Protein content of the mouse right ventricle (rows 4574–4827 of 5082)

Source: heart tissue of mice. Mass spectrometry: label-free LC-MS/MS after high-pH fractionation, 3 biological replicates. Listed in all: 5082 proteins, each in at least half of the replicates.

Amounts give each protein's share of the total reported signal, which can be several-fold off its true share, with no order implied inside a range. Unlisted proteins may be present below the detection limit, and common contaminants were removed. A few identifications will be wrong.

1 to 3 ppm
gene,accession,protein
Adamtsl4,Q80T21,ADAMTS-like protein 4
Aida,Q8C4Q6,"Axin interactor, dorsalization-associated protein"
Akap10,O88845,"A-kinase anchor protein 10, mitochondrial"
Akr1c13,Q8VC28,Aldo-keto reductase family 1 member C13
Aldh3a1,P47739,"Aldehyde dehydrogenase, dimeric NADP-preferring"
Anapc7,Q9WVM3,Anaphase-promoting complex subunit 7
Angptl2,Q9R045,Angiopoietin-related protein 2
Ankle2,Q6P1H6,Ankyrin repeat and LEM domain-containing protein 2
App,P12023,Amyloid-beta precursor protein
Araf,P04627,Serine/threonine-protein kinase A-Raf
Arhgap12,Q8C0D4,Rho GTPase-activating protein 12
Arhgap21,ENSMUSP00000133851,Rho GTPase activating protein 21
Arhgap26,Q6ZQ82,Rho GTPase-activating protein 26
Arhgap29,Q8CGF1,Rho GTPase-activating protein 29
Arl1,P61211,ADP-ribosylation factor-like protein 1
Asb10,Q91ZT7,Ankyrin repeat and SOCS box protein 10
Asb13,Q8VBX0,Ankyrin repeat and SOCS box protein 13
Asb14,ENSMUSP00000087810,ankyrin repeat and SOCS box-containing 14
Aspa,Q8R3P0,Aspartoacylase
Atp23,ENSMUSP00000128382,XRCC6 binding protein 1
B3gat3,P58158,Galactosylgalactosylxylosylprotein 3-beta-glucuronosyltransferase 3
Becn1,O88597,Beclin-1
Bicc1,Q99MQ1,Protein bicaudal C homolog 1
Casp3,P70677,Caspase-3
Cc2d1a,Q8K1A6,Coiled-coil and C2 domain-containing protein 1A
Ccdc18,Q640L5,Coiled-coil domain-containing protein 18
Ccdc9,ENSMUSP00000114088,coiled-coil domain containing 9
Cd2bp2,Q9CWK3,CD2 antigen cytoplasmic tail-binding protein 2
Cd44,ENSMUSP00000005218,CD44 antigen
Cdc26,Q99JP4,Anaphase-promoting complex subunit CDC26
Cdc73,Q8JZM7,Parafibromin
Ceacam1,ENSMUSP00000096266,carcinoembryonic antigen-related cell adhesion molecule 1
Cfap36,Q8C6E0,Cilia- and flagella-associated protein 36
Cfhr2,ENSMUSP00000092065,complement factor H-related 2
Chac2,Q9CQG1,Putative glutathione-specific gamma-glutamylcyclotransferase 2
Chrm2,Q9ERZ4,Muscarinic acetylcholine receptor M2
Chuk,ENSMUSP00000026217,conserved helix-loop-helix ubiquitous kinase
Cnot10,Q8BH15,CCR4-NOT transcription complex subunit 10
Cpd,O89001,Carboxypeptidase D
Ctc1,Q5SUQ9,CST complex subunit CTC1
Ctdsp1,P58466,Carboxy-terminal domain RNA polymerase II polypeptide A small phosphatase 1
Cuedc1,Q8R3V6,CUE domain-containing protein 1
Cyp27a1,Q9DBG1,"Sterol 26-hydroxylase, mitochondrial"
Dcaf7,P61963,DDB1- and CUL4-associated factor 7
Ddc,O88533,Aromatic-L-amino-acid decarboxylase
Ddx19b,ENSMUSP00000038551,DEAD (Asp-Glu-Ala-Asp) box polypeptide 19b
Dennd3,A2RT67,DENN domain-containing protein 3
Derpc,P0CG14,Decreased expression in renal and prostate cancer protein
Dnajc15,ENSMUSP00000022590,"DnaJ (Hsp40) homolog, subfamily C, member 15"
Dnajc30,P59041,"DnaJ homolog subfamily C member 30, mitochondrial"
Dpp7,Q9ET22,Dipeptidyl peptidase 2
Dpyd,Q8CHR6,Dihydropyrimidine dehydrogenase [NADP(+)]
Dtnbp1,Q91WZ8,Dysbindin
Dvl3,Q61062,Segment polarity protein dishevelled homolog DVL-3
Efemp2,ENSMUSP00000064719,epidermal growth factor-containing fibulin-like extracellular matrix protein 2
Emilin1,Q99K41,EMILIN-1
Eml4,ENSMUSP00000094528,echinoderm microtubule associated protein like 4
Erlin1,Q91X78,Erlin-1
Exosc8,Q9D753,Exosome complex component RRP43
Exosc9,Q9JHI7,Exosome complex component RRP45
Fam177a1,Q8BR63,Protein FAM177A1
Fbxl20,Q9CZV8,F-box/LRR-repeat protein 20
Fbxo7,Q3U7U3,F-box only protein 7
Fen1,ENSMUSP00000025651,flap structure specific endonuclease 1
Fmod,P50608,Fibromodulin
Fmr1,ENSMUSP00000085906,fragile X mental retardation syndrome 1
Fndc3b,ENSMUSP00000041495,fibronectin type III domain containing 3B
Foxk1,P42128,Forkhead box protein K1
Fut8,Q9WTS2,"Alpha-(1,6)-fucosyltransferase"
Gabarap,Q9DCD6,Gamma-aminobutyric acid receptor-associated protein
Gemin5,Q8BX17,Gem-associated protein 5
Gpaa1,Q9WTK3,GPI-anchor transamidase component GPAA1
Gpm6a,P35802,Neuronal membrane glycoprotein M6-a
Gpr107,Q8BUV8,Protein GPR107
Grk6,O70293,G protein-coupled receptor kinase 6
Gtf2a2,Q80ZM7,Transcription initiation factor IIA subunit 2
Gtf3c3,ENSMUSP00000039420,"general transcription factor IIIC, polypeptide 3"
Gucy1a2,ENSMUSP00000111398,"guanylate cyclase 1, soluble, alpha 2"
H1fx,ENSMUSP00000060761,"H1 histone family, member X"
H2-Ab1,P14483,"H-2 class II histocompatibility antigen, A beta chain"
Hif1an,Q8BLR9,Hypoxia-inducible factor 1-alpha inhibitor
Hsd11b1,P50172,11-beta-hydroxysteroid dehydrogenase 1
Hsdl1,Q8BTX9,Inactive hydroxysteroid dehydrogenase-like protein 1
Ica1,P97411,Islet cell autoantigen 1
Igf2bp2,Q5SF07,Insulin-like growth factor 2 mRNA-binding protein 2
Igfbp4,P47879,Insulin-like growth factor-binding protein 4
Igfbp5,Q07079,Insulin-like growth factor-binding protein 5
Igsf8,ENSMUSP00000041232,"immunoglobulin superfamily, member 8"
Inf2,ENSMUSP00000098591,"inverted formin, FH2 and WH2 domain containing"
Isy1,Q69ZQ2,Pre-mRNA-splicing factor ISY1 homolog
Itfg1,Q99KW9,T-cell immunomodulatory protein
Iws1,Q8C1D8,Protein IWS1 homolog
Josd2,Q9CR30,Josephin-2
Jpt2,Q6PGH2,Jupiter microtubule associated homolog 2
Kdsr,Q6GV12,3-ketodihydrosphingosine reductase
Kifc3,O35231,Kinesin-like protein KIFC3
Larp2,ENSMUSP00000037127,"La ribonucleoprotein domain family, member 1B"
Lcat,P16301,Phosphatidylcholine-sterol acyltransferase
Ltbp3,Q61810,Latent-transforming growth factor beta-binding protein 3
Ltf,P08071,Lactotransferrin
Lyplal1,ENSMUSP00000048229,lysophospholipase-like 1
Mblac2,Q8BL86,Acyl-coenzyme A thioesterase MBLAC2
Mcm6,P97311,DNA replication licensing factor MCM6
Mepce,Q8K3A9,7SK snRNA methylphosphate capping enzyme
Mettl17,Q3U2U7,"Ribosome assembly protein METTL17, mitochondrial"
Mettl3,ENSMUSP00000022767,methyltransferase like 3
Micu1,Q8VCX5,"Calcium uptake protein 1, mitochondrial"
Mif4gd,Q3UBZ5,MIF4G domain-containing protein
Morf4l1,P60762,Mortality factor 4-like protein 1
Mrto4,Q9D0I8,mRNA turnover protein 4 homolog
Mt3,P28184,Metallothionein-3
Mterf3,Q8R3J4,"Transcription termination factor 3, mitochondrial"
Myct1,Q8R411,Myc target protein 1
Myo6,Q64331,Unconventional myosin-VI
Nanp,Q9CPT3,N-acylneuraminate-9-phosphatase
Ncoa5,Q91W39,Nuclear receptor coactivator 5
Necap2,Q9D1J1,Adaptin ear-binding coat-associated protein 2
Nedd1,P33215,Protein NEDD1
Nfxl1,ENSMUSP00000084467,"nuclear transcription factor, X-box binding-like 1"
Ngrn,Q99KS2,Neugrin
Nme6,ENSMUSP00000113692,NME/NM23 nucleoside diphosphate kinase 6
Nop2,ENSMUSP00000047123,NOP2 nucleolar protein
Nos1ap,Q9D3A8,Carboxyl-terminal PDZ ligand of neuronal nitric oxide synthase protein
Nostrin,Q6WKZ7,Nostrin
Npl,Q9DCJ9,N-acetylneuraminate lyase
Nppb,P40753,Natriuretic peptides B
Osbpl2,Q8BX94,Oxysterol-binding protein-related protein 2
Paox,Q8C0L6,Peroxisomal N(1)-acetyl-spermine/spermidine oxidase
Phf11,A6H5X4,PHD finger protein 11
Pi4kb,Q8BKC8,Phosphatidylinositol 4-kinase beta
Pigs,Q6PD26,GPI-anchor transamidase component PIGS
Pitpnc1,Q8K4R4,Cytoplasmic phosphatidylinositol transfer protein 1
Plekhf2,Q91WB4,Pleckstrin homology domain-containing family F member 2
Plpp7,Q91WB2,Inactive phospholipid phosphatase 7
Pls1,Q3V0K9,Plastin-1
Pnpla7,A2AJ88,Patatin-like phospholipase domain-containing protein 7
Poldip3,Q8BG81,Polymerase delta-interacting protein 3
Polr3c,Q9D483,DNA-directed RNA polymerase III subunit RPC3
Popdc2,ENSMUSP00000023494,popeye domain containing 2
Ppcdc,Q8BZB2,Phosphopantothenoylcysteine decarboxylase
Ppp4r1,ENSMUSP00000072848,"protein phosphatase 4, regulatory subunit 1"
Pqbp1,Q91VJ5,Polyglutamine-binding protein 1
Prmt9,ENSMUSP00000050181,protein arginine methyltransferase 10 (putative)
Psme3ip1,Q91WE2,PSME3-interacting protein
Ptk7,Q8BKG3,Inactive tyrosine-protein kinase 7
Ptpn6,P29351,Tyrosine-protein phosphatase non-receptor type 6
Pus1,ENSMUSP00000083844,pseudouridine synthase 1
Rabggtb,P53612,Geranylgeranyl transferase type-2 subunit beta
Ranbp9,ENSMUSP00000130636,RAN binding protein 9
Rarres2,ENSMUSP00000009425,retinoic acid receptor responder (tazarotene induced) 2
Rbm28,Q8CGC6,RNA-binding protein 28
Rbm4b/Rbm4,Q8VE92,RNA-binding protein 4B
Rbm7,Q9CQT2,RNA-binding protein 7
Rbmx,Q9WV02,"RNA-binding motif protein, X chromosome"
Rnf20,Q5DTM8,E3 ubiquitin-protein ligase BRE1A
Rnf31,Q924T7,E3 ubiquitin-protein ligase RNF31
Rpl22l1,Q9D7S7,Ribosomal protein eL22-like 1
Rpp30,O88796,Ribonuclease P protein subunit p30
Rps6ka2,Q9WUT3,Ribosomal protein S6 kinase alpha-2
Sec61a1/Sec61a2,P61620,Protein transport protein Sec61 subunit alpha isoform 1
Sf3b6,P59708,Splicing factor 3B subunit 6
Sgce,O70258,Epsilon-sarcoglycan
She,Q8BSD5,SH2 domain-containing adapter protein E
Slc4a1ap,ENSMUSP00000110179,"solute carrier family 4 (anion exchanger), member 1, adaptor protein"
Smad2,Q62432,Mothers against decapentaplegic homolog 2
Smug1,Q6P5C5,Single-strand selective monofunctional uracil DNA glycosylase
Snw1,ENSMUSP00000021428,SNW domain containing 1
Son,Q9QX47,Protein SON
Sp100,ENSMUSP00000066399,nuclear antigen Sp100
Sp3,O70494,Transcription factor Sp3
Sptlc2,P97363,Serine palmitoyltransferase 2
Ss18,Q62280,Protein SSXT
St3gal5,O88829,"Lactosylceramide alpha-2,3-sialyltransferase"
Sytl4,Q9R0Q1,Synaptotagmin-like protein 4
Taf10,Q8K0H5,Transcription initiation factor TFIID subunit 10
Tbc1d1,Q60949,TBC1 domain family member 1
Tead2,P48301,Transcriptional enhancer factor TEF-4
Tgfb1,P04202,Transforming growth factor beta-1 proprotein
Tgoln1,Q62313,Trans-Golgi network integral membrane protein 1
Th,P24529,Tyrosine 3-monooxygenase
Thoc2,B1AZI6,THO complex subunit 2
Thoc3,Q8VE80,THO complex subunit 3
Thumpd3,P97770,tRNA (guanine(6)-N(2))-methyltransferase THUMP3
Timm17b,Q9Z0V7,Mitochondrial import inner membrane translocase subunit Tim17-B
Tm9sf4,Q8BH24,Transmembrane 9 superfamily member 4
Tmem120a,Q8C1E7,Transmembrane protein 120A
Tmem242,Q8VCR3,Transmembrane protein 242
Tmem259,Q8CIV2,Membralin
Tmem38b,Q9DAV9,Trimeric intracellular cation channel type B
Tnrc6b,Q8BKI2,Trinucleotide repeat-containing gene 6B protein
Traf2,P39429,TNF receptor-associated factor 2
Trim16,ENSMUSP00000055542,tripartite motif-containing 16
Trim65,Q8BFW4,E3 ubiquitin-protein ligase TRIM65
Trim7,Q923T7,E3 ubiquitin-protein ligase TRIM7
Trip4,Q9QXN3,Activating signal cointegrator 1
Trp53rka,ENSMUSP00000045141,RIKEN cDNA 2810408M09 gene
Txlng,Q8BHN1,Gamma-taxilin
Ube2g2,P60605,Ubiquitin-conjugating enzyme E2 G2
Ube3c,Q80U95,Ubiquitin-protein ligase E3C
Uvrag,Q8K245,UV radiation resistance-associated protein
Vipas39,Q8BGQ1,Spermatogenesis-defective protein 39 homolog
Vma22,Q8VE99,Vacuolar ATPase assembly protein VMA22
Vmp1,Q99KU0,Vacuole membrane protein 1
Vti1a,O89116,Vesicle transport through interaction with t-SNAREs homolog 1A
Washc3,Q9CR27,WASH complex subunit 3
Wdr6,Q99ME2,tRNA (34-2'-O)-methyltransferase regulator WDR6
Zc3h4,ENSMUSP00000096386,zinc finger CCCH-type containing 4
Zdhhc5,Q8VDZ4,Palmitoyltransferase ZDHHC5
Zhx2,Q8C0C0,Zinc fingers and homeoboxes protein 2
Znf598,Q80YR4,E3 ubiquitin-protein ligase ZNF598

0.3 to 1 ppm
gene,protein_id,protein
Atrx,Q61687,Transcriptional regulator ATRX
Atxn3,Q9CVD2,Ataxin-3
Borcs8,Q9D6Y4,BLOC-1-related complex subunit 8
Calcoco1,Q8CGU1,Calcium-binding and coiled-coil domain-containing protein 1
Ccdc85c,ENSMUSP00000125757,coiled-coil domain containing 85C
Copz2,Q9JHH9,Coatomer subunit zeta-2
Crtc3,Q91X84,CREB-regulated transcription coactivator 3
Dhfr,P00375,Dihydrofolate reductase
Dpp8,Q80YA7,Dipeptidyl peptidase 8
Dus3l,ENSMUSP00000007747,dihydrouridine synthase 3-like (S. cerevisiae)
Fcn1,O70165,Ficolin-1
Gabpa,Q00422,GA-binding protein alpha chain
Inip,Q3TXT3,SOSS complex subunit C
Irak1,ENSMUSP00000033769,interleukin-1 receptor-associated kinase 1
Kcnk3,O35111,Potassium channel subfamily K member 3
Kidins220,ENSMUSP00000063999,kinase D-interacting substrate 220
Llgl1,ENSMUSP00000060749,lethal giant larvae homolog 1 (Drosophila)
Lsm14b,Q8CGC4,Protein LSM14 homolog B
Mcc,ENSMUSP00000087318,mutated in colorectal cancers
Mvb12b,Q6KAU4,Multivesicular body subunit 12B
Nagpa,Q8BJ48,N-acetylglucosamine-1-phosphodiester alpha-N-acetylglucosaminidase
Narf,Q9CYQ7,Nuclear prelamin A recognition factor
Nfatc1,ENSMUSP00000129001,"nuclear factor of activated T cells, cytoplasmic, calcineurin dependent 1"
Npr3,P70180,Atrial natriuretic peptide receptor 3
Os9,Q8K2C7,Protein OS-9
P33monox,Q9DBN4,Putative monooxygenase p33MONOX
Pdcd4,Q61823,Programmed cell death protein 4
Pdzd2,ENSMUSP00000074788,PDZ domain containing 2
Pik3cb,Q8BTI9,"Phosphatidylinositol 4,5-bisphosphate 3-kinase catalytic subunit beta isoform"
Plcl2,Q8K394,Inactive phospholipase C-like protein 2
Pxmp2,ENSMUSP00000031472,peroxisomal membrane protein 2
Retsat,Q64FW2,"All-trans-retinol 13,14-reductase"
Rwdd4,Q9CPR1,RWD domain-containing protein 4
Sp1,ENSMUSP00000001326,trans-acting transcription factor 1
Stk25,Q9Z2W1,Serine/threonine-protein kinase 25
Swi5,ENSMUSP00000057512,SWI5 recombination repair homolog (yeast)
Tbcd,Q8BYA0,Tubulin-specific chaperone D
Tmem245,ENSMUSP00000103234,transmembrane protein 245
Tmem70,ENSMUSP00000135483,transmembrane protein 70
Tnik,ENSMUSP00000125081,TRAF2 and NCK interacting kinase
Trappc2l,Q9JME7,Trafficking protein particle complex subunit 2-like protein
Ushbp1,Q8R370,Harmonin-binding protein USHBP1
Znf428,Q8C1M2,Zinc finger protein 428
Znf830,Q8R1N0,Zinc finger protein 830